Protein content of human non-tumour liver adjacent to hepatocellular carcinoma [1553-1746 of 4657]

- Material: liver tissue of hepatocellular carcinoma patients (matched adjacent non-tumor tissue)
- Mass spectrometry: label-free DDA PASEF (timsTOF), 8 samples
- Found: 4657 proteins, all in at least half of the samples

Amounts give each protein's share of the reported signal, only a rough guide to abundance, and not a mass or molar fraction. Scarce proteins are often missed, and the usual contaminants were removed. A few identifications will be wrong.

{"Gene": "HMOX2", "Protein name": "Heme oxygenase 2", "Amount (ppm)": 58}
{"Gene": "PITPNA", "Protein name": "Phosphatidylinositol transfer protein alpha isoform", "Amount (ppm)": 57}
{"Gene": "ORM1", "Protein name": "Alpha-1-acid glycoprotein 1", "Amount (ppm)": 57}
{"Gene": "SBDS", "Protein name": "Ribosome maturation protein SBDS", "Amount (ppm)": 57}
{"Gene": "RPS15", "Protein name": "Small ribosomal subunit protein uS19", "Amount (ppm)": 57}
{"Gene": "LRRD1", "Protein name": "Leucine-rich repeat and death domain-containing protein 1", "Amount (ppm)": 57}
{"Gene": "PABPC4", "Protein name": "Polyadenylate-binding protein 4", "Amount (ppm)": 57}
{"Gene": "SRP72", "Protein name": "Signal recognition particle subunit SRP72", "Amount (ppm)": 57}
{"Gene": "HERC4", "Protein name": "Probable E3 ubiquitin-protein ligase HERC4", "Amount (ppm)": 57}
{"Gene": "RNASET2", "Protein name": "Ribonuclease T2", "Amount (ppm)": 57}
{"Gene": "UROD", "Protein name": "Uroporphyrinogen decarboxylase", "Amount (ppm)": 57}
{"Gene": "PAFAH1B2", "Protein name": "Platelet-activating factor acetylhydrolase IB subunit alpha2", "Amount (ppm)": 57}
{"Gene": "SLC33A1", "Protein name": "Acetyl-coenzyme A transporter 1", "Amount (ppm)": 57}
{"Gene": "ISG15", "Protein name": "Ubiquitin-like protein ISG15", "Amount (ppm)": 57}
{"Gene": "AZGP1", "Protein name": "Zinc-alpha-2-glycoprotein", "Amount (ppm)": 57}
{"Gene": "PDXDC1", "Protein name": "Pyridoxal-dependent decarboxylase domain-containing protein 1", "Amount (ppm)": 56}
{"Gene": "ICAM1", "Protein name": "Intercellular adhesion molecule 1", "Amount (ppm)": 56}
{"Gene": "UBQLN1", "Protein name": "Ubiquilin-1", "Amount (ppm)": 56}
{"Gene": "C8orf82", "Protein name": "UPF0598 protein C8orf82", "Amount (ppm)": 56}
{"Gene": "UFSP2", "Protein name": "Ufm1-specific protease 2", "Amount (ppm)": 56}
{"Gene": "GRIPAP1", "Protein name": "GRIP1-associated protein 1", "Amount (ppm)": 56}
{"Gene": "HKDC1", "Protein name": "Hexokinase HKDC1", "Amount (ppm)": 56}
{"Gene": "EIF3D", "Protein name": "Eukaryotic translation initiation factor 3 subunit D", "Amount (ppm)": 56}
{"Gene": "THEM6", "Protein name": "Protein THEM6", "Amount (ppm)": 56}
{"Gene": "STEAP4", "Protein name": "Metalloreductase STEAP4", "Amount (ppm)": 56}
{"Gene": "FBL", "Protein name": "rRNA 2'-O-methyltransferase fibrillarin", "Amount (ppm)": 56}
{"Gene": "ALCAM", "Protein name": "CD166 antigen", "Amount (ppm)": 55}
{"Gene": "COL12A1", "Protein name": "Collagen alpha-1(XII) chain", "Amount (ppm)": 55}
{"Gene": "BCO2", "Protein name": "Carotenoid-cleaving dioxygenase, mitochondrial", "Amount (ppm)": 55}
{"Gene": "NAP1L4", "Protein name": "Nucleosome assembly protein 1-like 4", "Amount (ppm)": 55}
{"Gene": "MYO6", "Protein name": "Unconventional myosin-VI", "Amount (ppm)": 55}
{"Gene": "XPO7", "Protein name": "Exportin-7", "Amount (ppm)": 55}
{"Gene": "BCKDK", "Protein name": "Branched-chain alpha-ketoacid dehydrogenase kinase", "Amount (ppm)": 55}
{"Gene": "CDH2", "Protein name": "Cadherin-2", "Amount (ppm)": 55}
{"Gene": "GCAT", "Protein name": "2-amino-3-ketobutyrate coenzyme A ligase, mitochondrial", "Amount (ppm)": 55}
{"Gene": "GMPR2", "Protein name": "GMP reductase 2", "Amount (ppm)": 55}
{"Gene": "TTC36", "Protein name": "Tetratricopeptide repeat protein 36", "Amount (ppm)": 55}
{"Gene": "ANKFY1", "Protein name": "Rabankyrin-5", "Amount (ppm)": 55}
{"Gene": "CYBB", "Protein name": "NADPH oxidase 2", "Amount (ppm)": 55}
{"Gene": "DNAJC3", "Protein name": "DnaJ homolog subfamily C member 3", "Amount (ppm)": 55}
{"Gene": "PRKAB2", "Protein name": "5'-AMP-activated protein kinase subunit beta-2", "Amount (ppm)": 55}
{"Gene": "TIMM44", "Protein name": "Mitochondrial import inner membrane translocase subunit TIM44", "Amount (ppm)": 55}
{"Gene": "SLC16A1", "Protein name": "Monocarboxylate transporter 1", "Amount (ppm)": 55}
{"Gene": "ME2", "Protein name": "NAD-dependent malic enzyme, mitochondrial", "Amount (ppm)": 55}
{"Gene": "ARMT1", "Protein name": "Damage-control phosphatase ARMT1", "Amount (ppm)": 55}
{"Gene": "CDA", "Protein name": "Cytidine deaminase", "Amount (ppm)": 54}
{"Gene": "ATP2B1", "Protein name": "Plasma membrane calcium-transporting ATPase 1", "Amount (ppm)": 54}
{"Gene": "ECPAS", "Protein name": "Proteasome adapter and scaffold protein ECM29", "Amount (ppm)": 54}
{"Gene": "GPAM", "Protein name": "Glycerol-3-phosphate acyltransferase 1, mitochondrial", "Amount (ppm)": 54}
{"Gene": "VTA1", "Protein name": "Vacuolar protein sorting-associated protein VTA1 homolog", "Amount (ppm)": 54}
{"Gene": "TOMM22", "Protein name": "Mitochondrial import receptor subunit TOM22 homolog", "Amount (ppm)": 54}
{"Gene": "COBLL1", "Protein name": "Cordon-bleu protein-like 1", "Amount (ppm)": 54}
{"Gene": "MESD", "Protein name": "LRP chaperone MESD", "Amount (ppm)": 54}
{"Gene": "TAT", "Protein name": "Tyrosine aminotransferase", "Amount (ppm)": 54}
{"Gene": "ACADL", "Protein name": "Long-chain specific acyl-CoA dehydrogenase, mitochondrial", "Amount (ppm)": 54}
{"Gene": "VKORC1", "Protein name": "Vitamin K epoxide reductase complex subunit 1", "Amount (ppm)": 54}
{"Gene": "SLC27A3", "Protein name": "Long-chain fatty acid transport protein 3", "Amount (ppm)": 54}
{"Gene": "MPDU1", "Protein name": "Mannose-P-dolichol utilization defect 1 protein", "Amount (ppm)": 54}
{"Gene": "RPL35A", "Protein name": "Large ribosomal subunit protein eL33", "Amount (ppm)": 54}
{"Gene": "TMOD3", "Protein name": "Tropomodulin-3", "Amount (ppm)": 54}
{"Gene": "VWF", "Protein name": "von Willebrand factor", "Amount (ppm)": 54}
{"Gene": "RAB8A", "Protein name": "Ras-related protein Rab-8A", "Amount (ppm)": 54}
{"Gene": "SLC4A4", "Protein name": "Electrogenic sodium bicarbonate cotransporter 1", "Amount (ppm)": 53}
{"Gene": "EHD1", "Protein name": "EH domain-containing protein 1", "Amount (ppm)": 53}
{"Gene": "U2AF2", "Protein name": "Splicing factor U2AF 65 kDa subunit", "Amount (ppm)": 53}
{"Gene": "GLRX3", "Protein name": "Glutaredoxin-3", "Amount (ppm)": 53}
{"Gene": "B3GAT3", "Protein name": "Galactosylgalactosylxylosylprotein 3-beta-glucuronosyltransferase 3", "Amount (ppm)": 53}
{"Gene": "DDX5", "Protein name": "Probable ATP-dependent RNA helicase DDX5", "Amount (ppm)": 53}
{"Gene": "CPQ", "Protein name": "Carboxypeptidase Q", "Amount (ppm)": 53}
{"Gene": "POLDIP2", "Protein name": "Polymerase delta-interacting protein 2", "Amount (ppm)": 53}
{"Gene": "RPS23", "Protein name": "Small ribosomal subunit protein uS12", "Amount (ppm)": 53}
{"Gene": "COPZ1", "Protein name": "Coatomer subunit zeta-1", "Amount (ppm)": 53}
{"Gene": "HSPH1", "Protein name": "Heat shock protein 105 kDa", "Amount (ppm)": 53}
{"Gene": "PXN", "Protein name": "Paxillin", "Amount (ppm)": 53}
{"Gene": "GET3", "Protein name": "ATPase GET3", "Amount (ppm)": 53}
{"Gene": "S100A6", "Protein name": "Protein S100-A6", "Amount (ppm)": 52}
{"Gene": "CLPTM1", "Protein name": "Putative lipid scramblase CLPTM1", "Amount (ppm)": 52}
{"Gene": "MYO1D", "Protein name": "Unconventional myosin-Id", "Amount (ppm)": 52}
{"Gene": "PTPN11", "Protein name": "Tyrosine-protein phosphatase non-receptor type 11", "Amount (ppm)": 52}
{"Gene": "SEPSECS", "Protein name": "O-phosphoseryl-tRNA(Sec) selenium transferase", "Amount (ppm)": 52}
{"Gene": "SEPTIN1", "Protein name": "Septin-1", "Amount (ppm)": 52}
{"Gene": "GNE", "Protein name": "Bifunctional UDP-N-acetylglucosamine 2-epimerase/N-acetylmannosamine kinase", "Amount (ppm)": 52}
{"Gene": "NDUFA11", "Protein name": "NADH dehydrogenase [ubiquinone] 1 alpha subcomplex subunit 11", "Amount (ppm)": 52}
{"Gene": "HAO2", "Protein name": "2-Hydroxyacid oxidase 2", "Amount (ppm)": 52}
{"Gene": "MTARC1", "Protein name": "Mitochondrial amidoxime-reducing component 1", "Amount (ppm)": 51}
{"Gene": "GOLGB1", "Protein name": "Golgin subfamily B member 1", "Amount (ppm)": 51}
{"Gene": "PACSIN2", "Protein name": "Protein kinase C and casein kinase substrate in neurons protein 2", "Amount (ppm)": 51}
{"Gene": "KPNA1", "Protein name": "Importin subunit alpha-5", "Amount (ppm)": 51}
{"Gene": "SERPIND1", "Protein name": "Heparin cofactor 2", "Amount (ppm)": 51}
{"Gene": "PPCS", "Protein name": "Phosphopantothenate--cysteine ligase", "Amount (ppm)": 51}
{"Gene": "DYNC1I2", "Protein name": "Cytoplasmic dynein 1 intermediate chain 2", "Amount (ppm)": 51}
{"Gene": "UBXN4", "Protein name": "UBX domain-containing protein 4", "Amount (ppm)": 51}
{"Gene": "EIF3K", "Protein name": "Eukaryotic translation initiation factor 3 subunit K", "Amount (ppm)": 51}
{"Gene": "PLXNB2", "Protein name": "Plexin-B2", "Amount (ppm)": 51}
{"Gene": "RMDN3", "Protein name": "Regulator of microtubule dynamics protein 3", "Amount (ppm)": 51}
{"Gene": "AFM", "Protein name": "Afamin", "Amount (ppm)": 51}
{"Gene": "SNRPN", "Protein name": "Small nuclear ribonucleoprotein-associated protein N", "Amount (ppm)": 51}
{"Gene": "DDX6", "Protein name": "Probable ATP-dependent RNA helicase DDX6", "Amount (ppm)": 50}
{"Gene": "GPX3", "Protein name": "Glutathione peroxidase 3", "Amount (ppm)": 50}
{"Gene": "ADSL", "Protein name": "Adenylosuccinate lyase", "Amount (ppm)": 50}
{"Gene": "NDUFA12", "Protein name": "NADH dehydrogenase [ubiquinone] 1 alpha subcomplex subunit 12", "Amount (ppm)": 50}
{"Gene": "NDUFA2", "Protein name": "NADH dehydrogenase [ubiquinone] 1 alpha subcomplex subunit 2", "Amount (ppm)": 50}
{"Gene": "ADD1", "Protein name": "Alpha-adducin", "Amount (ppm)": 50}
{"Gene": "HNRNPDL", "Protein name": "Heterogeneous nuclear ribonucleoprotein D-like", "Amount (ppm)": 50}
{"Gene": "FBLN5", "Protein name": "Fibulin-5", "Amount (ppm)": 50}
{"Gene": "SNRNP70", "Protein name": "U1 small nuclear ribonucleoprotein 70 kDa", "Amount (ppm)": 50}
{"Gene": "TOMM40", "Protein name": "Mitochondrial import receptor subunit TOM40 homolog", "Amount (ppm)": 50}
{"Gene": "CPVL", "Protein name": "Probable serine carboxypeptidase CPVL", "Amount (ppm)": 50}
{"Gene": "C1QC", "Protein name": "Complement C1q subcomponent subunit C", "Amount (ppm)": 50}
{"Gene": "G6PD", "Protein name": "Glucose-6-phosphate 1-dehydrogenase", "Amount (ppm)": 50}
{"Gene": "MMAA", "Protein name": "Methylmalonic aciduria type A protein, mitochondrial", "Amount (ppm)": 50}
{"Gene": "CLEC4M", "Protein name": "C-type lectin domain family 4 member M", "Amount (ppm)": 50}
{"Gene": "C8A", "Protein name": "Complement component C8 alpha chain", "Amount (ppm)": 50}
{"Gene": "DCAF8", "Protein name": "DDB1- and CUL4-associated factor 8", "Amount (ppm)": 50}
{"Gene": "CSDE1", "Protein name": "Cold shock domain-containing protein E1", "Amount (ppm)": 50}
{"Gene": "DNAJA2", "Protein name": "DnaJ homolog subfamily A member 2", "Amount (ppm)": 50}
{"Gene": "AKAP1", "Protein name": "A-kinase anchor protein 1, mitochondrial", "Amount (ppm)": 50}
{"Gene": "TOR1AIP2", "Protein name": "Torsin-1A-interacting protein 2", "Amount (ppm)": 50}
{"Gene": "ELANE", "Protein name": "Neutrophil elastase", "Amount (ppm)": 49}
{"Gene": "AHCYL1", "Protein name": "S-adenosylhomocysteine hydrolase-like protein 1", "Amount (ppm)": 49}
{"Gene": "ACOT4", "Protein name": "Peroxisomal succinyl-coenzyme A thioesterase", "Amount (ppm)": 49}
{"Gene": "DNAJC11", "Protein name": "DnaJ homolog subfamily C member 11", "Amount (ppm)": 49}
{"Gene": "DDI2", "Protein name": "Protein DDI1 homolog 2", "Amount (ppm)": 49}
{"Gene": "MSMO1", "Protein name": "Methylsterol monooxygenase 1", "Amount (ppm)": 49}
{"Gene": "NDUFB4", "Protein name": "NADH dehydrogenase [ubiquinone] 1 beta subcomplex subunit 4", "Amount (ppm)": 49}
{"Gene": "SULT1E1", "Protein name": "Sulfotransferase 1E1", "Amount (ppm)": 49}
{"Gene": "WASHC5", "Protein name": "WASH complex subunit 5", "Amount (ppm)": 49}
{"Gene": "LAMP1", "Protein name": "Lysosome-associated membrane glycoprotein 1", "Amount (ppm)": 49}
{"Gene": "USP7", "Protein name": "Ubiquitin carboxyl-terminal hydrolase 7", "Amount (ppm)": 49}
{"Gene": "GNG5", "Protein name": "Guanine nucleotide-binding protein G(I)/G(S)/G(O) subunit gamma-5", "Amount (ppm)": 49}
{"Gene": "MTX1", "Protein name": "Metaxin-1", "Amount (ppm)": 49}
{"Gene": "ACBD5", "Protein name": "Acyl-CoA-binding domain-containing protein 5", "Amount (ppm)": 49}
{"Gene": "ANP32B", "Protein name": "Acidic leucine-rich nuclear phosphoprotein 32 family member B", "Amount (ppm)": 49}
{"Gene": "RPL37A", "Protein name": "Large ribosomal subunit protein eL43", "Amount (ppm)": 49}
{"Gene": "CUL3", "Protein name": "Cullin-3", "Amount (ppm)": 49}
{"Gene": "IGHG4", "Protein name": "Immunoglobulin heavy constant gamma 4", "Amount (ppm)": 49}
{"Gene": "ABHD16A", "Protein name": "Phosphatidylserine lipase ABHD16A", "Amount (ppm)": 49}
{"Gene": "FDFT1", "Protein name": "Squalene synthase", "Amount (ppm)": 48}
{"Gene": "BBOX1", "Protein name": "Gamma-butyrobetaine dioxygenase", "Amount (ppm)": 48}
{"Gene": "ATP13A1", "Protein name": "Endoplasmic reticulum transmembrane helix translocase", "Amount (ppm)": 48}
{"Gene": "ZYX", "Protein name": "Zyxin", "Amount (ppm)": 48}
{"Gene": "GSTT2B", "Protein name": "Glutathione S-transferase theta-2B", "Amount (ppm)": 48}
{"Gene": "DTX3L", "Protein name": "E3 ubiquitin-protein ligase DTX3L", "Amount (ppm)": 48}
{"Gene": "GSTM4", "Protein name": "Glutathione S-transferase Mu 4", "Amount (ppm)": 48}
{"Gene": "XPNPEP1", "Protein name": "Xaa-Pro aminopeptidase 1", "Amount (ppm)": 48}
{"Gene": "NDUFB11", "Protein name": "NADH dehydrogenase [ubiquinone] 1 beta subcomplex subunit 11, mitochondrial", "Amount (ppm)": 48}
{"Gene": "HK1", "Protein name": "Hexokinase-1", "Amount (ppm)": 48}
{"Gene": "PRTN3", "Protein name": "Myeloblastin", "Amount (ppm)": 48}
{"Gene": "FARSA", "Protein name": "Phenylalanine--tRNA ligase alpha subunit", "Amount (ppm)": 48}
{"Gene": "MCFD2", "Protein name": "Multiple coagulation factor deficiency protein 2", "Amount (ppm)": 48}
{"Gene": "HARS1", "Protein name": "Histidine--tRNA ligase, cytoplasmic", "Amount (ppm)": 48}
{"Gene": "DUSP23", "Protein name": "Dual specificity protein phosphatase 23", "Amount (ppm)": 48}
{"Gene": "PPP6R2", "Protein name": "Serine/threonine-protein phosphatase 6 regulatory subunit 2", "Amount (ppm)": 48}
{"Gene": "THY1", "Protein name": "Thy-1 membrane glycoprotein", "Amount (ppm)": 48}
{"Gene": "STX12", "Protein name": "Syntaxin-12", "Amount (ppm)": 48}
{"Gene": "DLG1", "Protein name": "Disks large homolog 1", "Amount (ppm)": 48}
{"Gene": "MCEE", "Protein name": "Methylmalonyl-CoA epimerase, mitochondrial", "Amount (ppm)": 47}
{"Gene": "GCLM", "Protein name": "Glutamate--cysteine ligase regulatory subunit", "Amount (ppm)": 47}
{"Gene": "NCKAP1", "Protein name": "Nck-associated protein 1", "Amount (ppm)": 47}
{"Gene": "API5", "Protein name": "Apoptosis inhibitor 5", "Amount (ppm)": 47}
{"Gene": "PSMD14", "Protein name": "26S proteasome non-ATPase regulatory subunit 14", "Amount (ppm)": 47}
{"Gene": "PHYKPL", "Protein name": "5-phosphohydroxy-L-lysine phospho-lyase", "Amount (ppm)": 47}
{"Gene": "LIPA", "Protein name": "Lysosomal acid lipase/cholesteryl ester hydrolase", "Amount (ppm)": 47}
{"Gene": "SEPTIN6", "Protein name": "Septin-6", "Amount (ppm)": 47}
{"Gene": "CRKL", "Protein name": "Crk-like protein", "Amount (ppm)": 47}
{"Gene": "ATP6V1G1", "Protein name": "V-type proton ATPase subunit G 1", "Amount (ppm)": 47}
{"Gene": "HNRNPUL1", "Protein name": "Heterogeneous nuclear ribonucleoprotein U-like protein 1", "Amount (ppm)": 47}
{"Gene": "MOV10", "Protein name": "Helicase MOV-10", "Amount (ppm)": 47}
{"Gene": "PRCP", "Protein name": "Lysosomal Pro-X carboxypeptidase", "Amount (ppm)": 47}
{"Gene": "COQ8A", "Protein name": "Atypical kinase COQ8A, mitochondrial", "Amount (ppm)": 47}
{"Gene": "CLTB", "Protein name": "Clathrin light chain B", "Amount (ppm)": 47}
{"Gene": "DPP9", "Protein name": "Dipeptidyl peptidase 9", "Amount (ppm)": 47}
{"Gene": "EIF4H", "Protein name": "Eukaryotic translation initiation factor 4H", "Amount (ppm)": 47}
{"Gene": "MX1", "Protein name": "Interferon-induced GTP-binding protein Mx1", "Amount (ppm)": 47}
{"Gene": "MGMT", "Protein name": "Methylated-DNA--protein-cysteine methyltransferase", "Amount (ppm)": 47}
{"Gene": "RRAS", "Protein name": "Ras-related protein R-Ras", "Amount (ppm)": 47}
{"Gene": "PTRH2", "Protein name": "Peptidyl-tRNA hydrolase 2, mitochondrial", "Amount (ppm)": 47}
{"Gene": "OXSM", "Protein name": "3-oxoacyl-[acyl-carrier-protein] synthase, mitochondrial", "Amount (ppm)": 46}
{"Gene": "PUF60", "Protein name": "Poly(U)-binding-splicing factor PUF60", "Amount (ppm)": 46}
{"Gene": "TAPBP", "Protein name": "Tapasin", "Amount (ppm)": 46}
{"Gene": "ITGAV", "Protein name": "Integrin alpha-V", "Amount (ppm)": 46}
{"Gene": "GRB2", "Protein name": "Growth factor receptor-bound protein 2", "Amount (ppm)": 46}
{"Gene": "RTRAF", "Protein name": "RNA transcription, translation and transport factor protein", "Amount (ppm)": 46}
{"Gene": "KATNAL2", "Protein name": "Katanin p60 ATPase-containing subunit A-like 2", "Amount (ppm)": 46}
{"Gene": "ODR4", "Protein name": "Protein odr-4 homolog", "Amount (ppm)": 46}
{"Gene": "GHITM", "Protein name": "Growth hormone-inducible transmembrane protein", "Amount (ppm)": 46}
{"Gene": "EIF1", "Protein name": "Eukaryotic translation initiation factor 1", "Amount (ppm)": 46}
{"Gene": "ABCF1", "Protein name": "ATP-binding cassette sub-family F member 1", "Amount (ppm)": 46}
{"Gene": "OAS3", "Protein name": "2'-5'-oligoadenylate synthase 3", "Amount (ppm)": 46}
{"Gene": "PLAA", "Protein name": "Phospholipase A-2-activating protein", "Amount (ppm)": 46}
{"Gene": "INF2", "Protein name": "Inverted formin-2", "Amount (ppm)": 46}
{"Gene": "NDUFS6", "Protein name": "NADH dehydrogenase [ubiquinone] iron-sulfur protein 6, mitochondrial", "Amount (ppm)": 46}
{"Gene": "CTBP1", "Protein name": "C-terminal-binding protein 1", "Amount (ppm)": 46}
{"Gene": "SPAG9", "Protein name": "C-Jun-amino-terminal kinase-interacting protein 4", "Amount (ppm)": 46}